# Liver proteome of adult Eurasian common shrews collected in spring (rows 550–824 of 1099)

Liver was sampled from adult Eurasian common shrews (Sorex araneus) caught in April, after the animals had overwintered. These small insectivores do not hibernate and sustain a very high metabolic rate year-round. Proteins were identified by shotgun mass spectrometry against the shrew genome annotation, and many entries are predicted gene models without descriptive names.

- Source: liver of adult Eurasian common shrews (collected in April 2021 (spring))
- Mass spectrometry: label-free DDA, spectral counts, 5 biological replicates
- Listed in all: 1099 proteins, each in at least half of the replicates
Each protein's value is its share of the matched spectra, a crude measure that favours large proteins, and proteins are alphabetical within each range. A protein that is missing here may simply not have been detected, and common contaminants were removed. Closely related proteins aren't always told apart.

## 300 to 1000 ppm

| gene or accession | name |
| --- | --- |
| XP_004600193.1 | GTP:AMP phosphotransferase AK3, mitochondrial |
| XP_004600292.1 |  |
| XP_004601327.1 | NADH dehydrogenase [ubiquinone] 1 beta subcomplex subunit 3 |
| XP_004601668.1 |  |
| XP_004601796.1 | RNA transcription, translation and transport factor protein |
| XP_004602124.1 |  |
| XP_004602183.1 | 26S proteasome regulatory subunit 7 |
| XP_004602380.1 | cystatin-B |
| XP_004603558.1 | syntaxin-12 |
| XP_004604611.2 | putative 2-oxo-4-hydroxy-4-carboxy-5-ureidoimidazoline decarboxylase |
| XP_004605357.2 | aldo-keto reductase family 1 member C15-like |
| XP_004605813.2 | thiosulfate sulfurtransferase/rhodanese-like domain-containing protein 3 |
| XP_004607006.2 | glutathione reductase, mitochondrial |
| XP_004607403.2 | cytochrome P450 2C19-like |
| XP_004607690.1 | NADH dehydrogenase [ubiquinone] 1 beta subcomplex subunit 9 |
| XP_004608264.2 | glutathione S-transferase kappa 1 |
| XP_004608277.1 | NADH dehydrogenase [ubiquinone] 1 beta subcomplex subunit 2, mitochondrial |
| XP_004608344.1 | staphylococcal nuclease domain-containing protein 1 |
| XP_004608824.1 | eukaryotic translation initiation factor 1 |
| XP_004609568.1 |  |
| XP_004609641.1 | calcineurin B homologous protein 1 |
| XP_004609655.1 | synaptosomal-associated protein 23 |
| XP_004609683.1 | eukaryotic translation initiation factor 3 subunit J |
| XP_004609922.1 | S-phase kinase-associated protein 1 |
| XP_004610542.1 | heme oxygenase 1 |
| XP_004610588.1 | hsc70-interacting protein |
| XP_004610737.1 | thioredoxin, mitochondrial |
| XP_004611010.2 | DDRGK domain-containing protein 1 |
| XP_004612206.1 | peptidyl-prolyl cis-trans isomerase FKBP3 |
| XP_004612384.1 | enhancer of rudimentary homolog |
| XP_004612420.1 | C-1-tetrahydrofolate synthase, cytoplasmic |
| XP_004612841.2 | succinate--CoA ligase |
| XP_004612891.1 | serine hydroxymethyltransferase, cytosolic |
| XP_004613637.1 | proteasome subunit alpha type-1 |
| XP_004613931.2 | 4-trimethylaminobutyraldehyde dehydrogenase |
| XP_004614967.2 | azurocidin |
| XP_004616322.1 | F-actin-capping protein subunit alpha-1 |
| XP_004616543.1 | ADP-ribosylation factor 4 |
| XP_004617433.1 | 40S ribosomal protein S16 |
| XP_004618228.1 | transmembrane emp24 domain-containing protein 7 |
| XP_004619254.1 |  |
| XP_004619343.2 |  |
| XP_004619466.1 | 60S ribosomal protein L36 |
| XP_004619896.1 | 40S ribosomal protein S11 |
| XP_004620110.1 | proteasome subunit alpha type-5 isoform X1 |
| XP_004620907.2 | NADPH--cytochrome P450 reductase |
| XP_004621109.2 | mitochondrial dicarboxylate carrier |
| XP_004621114.1 |  |
| XP_004621284.2 | hemopexin |
| XP_004621491.2 | persulfide dioxygenase ETHE1, mitochondrial isoform X1 |
| XP_004621530.2 |  |
| XP_004621757.1 | NADH dehydrogenase [ubiquinone] 1 subunit C2 |
| XP_012788261.1 | nucleoside diphosphate kinase A |
| XP_012788435.2 |  |
| XP_012789165.2 |  |
| XP_012790028.1 | tartrate-resistant acid phosphatase type 5 |
| XP_012790124.2 | zinc-alpha-2-glycoprotein |
| XP_054975002.1 | cytochrome P450 2E1-like |
| XP_054975254.1 | 4-hydroxy-2-oxoglutarate aldolase, mitochondrial isoform X1 |
| XP_054976154.1 |  |
| XP_054976371.1 | immunoglobulin kappa light chain-like |
| XP_054976716.1 | NADH dehydrogenase [ubiquinone] 1 alpha subcomplex subunit 10, mitochondrial |
| XP_054977633.1 | peroxisomal biogenesis factor 19 |
| XP_054977815.1 | ribokinase |
| XP_054979918.1 |  |
| XP_054980228.1 |  |
| XP_054981332.1 |  |
| XP_054981775.1 |  |
| XP_054982297.1 | vesicle-associated membrane protein-associated protein A |
| XP_054982435.1 | fetuin-B-like |
| XP_054982450.1 |  |
| XP_054982846.1 | low-density lipoprotein receptor |
| XP_054982857.1 |  |
| XP_054984433.1 | pyridoxal kinase |
| XP_054984541.1 |  |
| XP_054984746.1 |  |
| XP_054985744.1 |  |
| XP_054985990.1 | 39S ribosomal protein L12, mitochondrial |
| XP_054986043.1 | serine/arginine-rich splicing factor 1 |
| XP_054986080.1 |  |
| XP_054987503.1 | acetyl-CoA acetyltransferase, mitochondrial |
| XP_054988648.1 | heat shock protein HSP 90-alpha |
| XP_054989634.1 |  |
| XP_054991513.1 | ADP-ribosylation factor-like protein 8B |
| XP_054991602.1 |  |
| XP_054991952.1 |  |
| XP_054992117.1 | glutaredoxin-1 |
| XP_054992567.1 | eukaryotic translation initiation factor 4H |
| XP_054993389.1 | cathepsin Z |
| XP_054995237.1 | NSFL1 cofactor p47 |
| XP_054995782.1 | basement membrane-specific heparan sulfate proteoglycan core protein |
| XP_054995798.1 | transmembrane emp24 domain-containing protein 5 isoform X1 |
| XP_054996507.1 |  |
| XP_054996743.1 | embigin |
| XP_054997010.1 |  |
| XP_054998989.1 | nucleosome assembly protein 1-like 4 |
| XP_055000758.1 | serine/arginine-rich splicing factor 3 |
| XP_055002191.1 | carbonic anhydrase 5A, mitochondrial |
| XP_055002994.1 | 14-3-3 protein eta |
| XP_055003628.1 | transmembrane emp24 domain-containing protein 2 |

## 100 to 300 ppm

| gene or accession | protein name |
| --- | --- |
| XP_004600326.2 | bile acid-CoA:amino acid N-acyltransferase isoform X2 |
| XP_004600544.1 | adenine phosphoribosyltransferase isoform X2 |
| XP_004600847.1 | 5-hydroxyisourate hydrolase-like isoform X2 |
| XP_004600978.1 |  |
| XP_004601491.2 | peroxisomal trans-2-enoyl-CoA reductase |
| XP_004601585.1 |  |
| XP_004601671.1 |  |
| XP_004601678.2 | retinol dehydrogenase 16-like |
| XP_004601839.1 |  |
| XP_004601984.2 | 40S ribosomal protein S26 |
| XP_004602080.1 | transmembrane emp24 domain-containing protein 4 |
| XP_004602718.1 | T-complex protein 1 subunit beta |
| XP_004602996.1 | retinol-binding protein 1 |
| XP_004603400.2 |  |
| XP_004603444.1 | aflatoxin B1 aldehyde reductase member 2 |
| XP_004603454.2 | dolichyl-diphosphooligosaccharide--protein glycosyltransferase 48 kDa subunit |
| XP_004603868.1 | 2-hydroxyacyl-CoA lyase 1 |
| XP_004604617.1 | 60S ribosomal protein L21 isoform X1 |
| XP_004604630.1 | S-formylglutathione hydrolase |
| XP_004604771.1 | transgelin |
| XP_004604781.1 | ATP synthase subunit g, mitochondrial |
| XP_004604949.1 |  |
| XP_004605081.1 |  |
| XP_004605284.2 | thioredoxin domain-containing protein 17 |
| XP_004605395.2 | phosphotriesterase-related protein isoform X2 |
| XP_004605496.1 |  |
| XP_004605621.1 | activated RNA polymerase II transcriptional coactivator p15 |
| XP_004606069.1 | small nuclear ribonucleoprotein Sm D1 |
| XP_004606792.2 |  |
| XP_004606996.2 | pyridoxal phosphate homeostasis protein |
| XP_004607185.2 | thioredoxin domain-containing protein 12 |
| XP_004607495.1 | small nuclear ribonucleoprotein Sm D3 |
| XP_004607785.2 | small nuclear ribonucleoprotein Sm D2 |
| XP_004607883.1 | apolipoprotein C-II |
| XP_004608023.1 | uncharacterized protein LOC101540905 |
| XP_004608046.2 | OCIA domain-containing protein 1 isoform X1 |
| XP_004608289.2 | aldo-keto reductase family 1 member D1 |
| XP_004608613.2 | beta-hexosaminidase subunit beta-like |
| XP_004608700.2 | retinoid-inducible serine carboxypeptidase |
| XP_004608778.1 | LIM and SH3 domain protein 1 |
| XP_004608836.1 |  |
| XP_004608972.2 | pyridoxine-5'-phosphate oxidase |
| XP_004609553.1 |  |
| XP_004609620.1 | signal recognition particle 14 kDa protein |
| XP_004609852.2 | beta-2-microglobulin |
| XP_004609926.1 | GTP-binding protein SAR1b |
| XP_004609989.1 | NADH dehydrogenase [ubiquinone] 1 alpha subcomplex subunit 2 |
| XP_004610025.2 |  |
| XP_004610104.1 | small nuclear ribonucleoprotein E |
| XP_004610300.2 |  |
| XP_004610718.2 | cation-dependent mannose-6-phosphate receptor |
| XP_004610822.1 |  |
| XP_004611137.1 |  |
| XP_004611973.2 |  |
| XP_004612043.1 |  |
| XP_004612596.1 | eukaryotic translation initiation factor 6 |
| XP_004613017.2 | osteoclast-stimulating factor 1 |
| XP_004613071.2 | 3'(2'),5'-bisphosphate nucleotidase 1 isoform X2 |
| XP_004613255.2 | complex I assembly factor ACAD9, mitochondrial |
| XP_004613989.2 |  |
| XP_004614100.3 |  |
| XP_004614275.1 | palmitoyl-protein thioesterase 1 |
| XP_004614289.3 | C-Myc-binding protein |
| XP_004614710.2 | lipoamide acyltransferase component of branched-chain alpha-keto acid dehydrogenase complex, mitochondrial isoform X1 |
| XP_004614986.1 | NADH dehydrogenase [ubiquinone] iron-sulfur protein 7, mitochondrial isoform X2 |
| XP_004615304.1 | aminomethyltransferase, mitochondrial |
| XP_004615308.1 |  |
| XP_004615585.1 | protein NipSnap homolog 1 |
| XP_004616151.2 | galactose mutarotase |
| XP_004616184.1 | 60S ribosomal protein L17 |
| XP_004616402.1 |  |
| XP_004616556.1 | 2-amino-3-carboxymuconate-6-semialdehyde decarboxylase |
| XP_004616713.1 | 60S ribosomal protein L18a |
| XP_004617420.1 | proteasome subunit beta type-1 |
| XP_004617617.1 |  |
| XP_004617724.1 | prefoldin subunit 6 |
| XP_004617950.2 | N-acylethanolamine-hydrolyzing acid amidase |
| XP_004618132.1 |  |
| XP_004618229.2 | cysteine dioxygenase type 1 |
| XP_004618455.3 | EH domain-containing protein 1 |
| XP_004618806.2 | lysosomal protective protein |
| XP_004619228.2 |  |
| XP_004619279.1 | RNA-binding protein 8A |
| XP_004619303.1 |  |
| XP_004619631.2 | glutaredoxin-related protein 5, mitochondrial |
| XP_004619872.1 | trans-1,2-dihydrobenzene-1,2-diol dehydrogenase isoform X1 |
| XP_004620119.1 | glutathione S-transferase Mu 1-like isoform X1 |
| XP_004621454.1 |  |
| XP_004621561.1 |  |
| XP_004621644.1 |  |
| XP_012787553.2 |  |
| XP_012789209.2 |  |
| XP_012789493.2 |  |
| XP_012790092.2 |  |
| XP_012790153.2 |  |
| XP_012791623.2 | arylacetamide deacetylase |
| XP_012791660.2 | alpha-2-HS-glycoprotein |
| XP_054974174.1 | acyl-CoA synthetase short-chain family member 3, mitochondrial |
| XP_054974366.1 |  |
| XP_054975075.1 |  |
| XP_054975899.1 | propionyl-CoA carboxylase alpha chain, mitochondrial |
| XP_054976471.1 | low molecular weight phosphotyrosine protein phosphatase isoform X1 |
| XP_054976786.1 | eukaryotic translation initiation factor 1A, X-chromosomal |
| XP_054976877.1 |  |
| XP_054977227.1 |  |
| XP_054977312.1 | C-type lectin domain family 4 member F |
| XP_054977552.1 | prothymosin alpha |
| XP_054977637.1 |  |
| XP_054977910.1 |  |
| XP_054978548.1 | NADH dehydrogenase [ubiquinone] iron-sulfur protein 4, mitochondrial |
| XP_054978920.1 | protein dpy-30 homolog isoform X1 |
| XP_054979267.1 |  |
| XP_054979335.1 |  |
| XP_054979465.1 |  |
| XP_054979584.1 |  |
| XP_054981076.1 | NADH dehydrogenase [ubiquinone] 1 alpha subcomplex subunit 7 |
| XP_054981591.1 | tubulin beta chain |
| XP_054982206.1 | protein LYRIC isoform X1 |
| XP_054982362.1 |  |
| XP_054982433.1 | plasmalemma vesicle-associated protein |
| XP_054982434.1 | bone marrow stromal antigen 2 |
| XP_054982928.1 | serpin B6 |
| XP_054983162.1 | protein FAM162A |
| XP_054983231.1 | vesicular integral-membrane protein VIP36 |
| XP_054983638.1 | fetuin-B-like |
| XP_054983925.1 | peptidyl-prolyl cis-trans isomerase FKBP11 isoform X1 |
| XP_054984483.1 | acyl-protein thioesterase 1 |
| XP_054985073.1 |  |
| XP_054985164.1 | prolow-density lipoprotein receptor-related protein 1 |
| XP_054985443.1 | cytochrome c oxidase subunit 6C |
| XP_054986113.1 | lysosomal alpha-glucosidase |
| XP_054986368.1 | 26S proteasome non-ATPase regulatory subunit 4 |
| XP_054986949.1 |  |
| XP_054987387.1 | cysteine-rich protein 2 |
| XP_054987426.1 | mitochondrial antiviral-signaling protein |
| XP_054987651.1 |  |
| XP_054989255.1 | proteasome subunit alpha type-6 |
| XP_054990253.1 |  |
| XP_054990338.1 | 28 kDa heat- and acid-stable phosphoprotein |
| XP_054990339.1 | ATP synthase subunit f, mitochondrial |
| XP_054990472.1 |  |
| XP_054991268.1 | microtubule-associated protein 4 |
| XP_054991451.1 | FAD-linked sulfhydryl oxidase ALR |
| XP_054992112.1 | acyl-coenzyme A synthetase ACSM5, mitochondrial |
| XP_054992245.1 | ras GTPase-activating-like protein IQGAP2 |
| XP_054993001.1 | peroxisomal 2,4-dienoyl-CoA reductase [(3E)-enoyl-CoA-producing] |
| XP_054993270.1 | ubiquitin-fold modifier 1 |
| XP_054993290.1 | cytochrome c oxidase subunit 7C, mitochondrial |
| XP_054993812.1 | ubiquitin-conjugating enzyme E2 variant 1 isoform X1 |
| XP_054993842.1 | T-complex protein 1 subunit epsilon isoform X1 |
| XP_054994868.1 | eukaryotic translation initiation factor 3 subunit I |
| XP_054995645.1 | UDP-glucuronosyltransferase 2B31-like |
| XP_054995657.1 | vitamin D-binding protein |
| XP_054995756.1 | phytanoyl-CoA dioxygenase domain-containing protein 1 |
| XP_054996130.1 | monocarboxylate transporter 1 |
| XP_054997152.1 | mitochondrial import receptor subunit TOM22 homolog |
| XP_054997513.1 |  |
| XP_054998085.1 | alcohol dehydrogenase class-3 |
| XP_054998306.1 | UBX domain-containing protein 1 |
| XP_054998710.1 | NHP2-like protein 1 |
| XP_054998743.1 |  |
| XP_054998799.1 | proteoglycan 3-like |
| XP_054998973.1 | reticulocalbin-1 |
| XP_054999027.1 |  |
| XP_054999323.1 | inorganic pyrophosphatase 2, mitochondrial isoform X1 |
| XP_055000176.1 |  |
| XP_055000940.1 |  |
| XP_055001420.1 | heterogeneous nuclear ribonucleoprotein L isoform X1 |
| XP_055001541.1 |  |
| XP_055002459.1 |  |
| XP_055002585.1 |  |
| XP_055003303.1 | immunoglobulin lambda-1 light chain-like |
| XP_055003325.1 | serine/threonine-protein phosphatase PP1-gamma catalytic subunit |
| XP_055003475.1 | mitochondrial import receptor subunit TOM20 homolog |
| XP_055003477.1 | phytanoyl-CoA dioxygenase, peroxisomal |